== 5'-nucleotidase SurE (surE) in Bordetella pertussis ==

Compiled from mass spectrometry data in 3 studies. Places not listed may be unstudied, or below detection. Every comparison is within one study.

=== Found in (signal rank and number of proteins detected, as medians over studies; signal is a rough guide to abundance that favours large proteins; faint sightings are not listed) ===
- cultured cells  rank 990 of 1900 (2 studies, 770 to 1200)

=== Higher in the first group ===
- Bordetella pertussis Tohama I cultured in Steiner-Scholte medium; iron-depleted vs iron-replete medium, wild type: quantified only in WT iron-depleted (n=4)
- Bordetella pertussis Tohama I cultured in Steiner-Scholte medium; iron-depleted vs iron-replete medium, hfq mutant: quantified only in hfq mutant iron-depleted (n=4)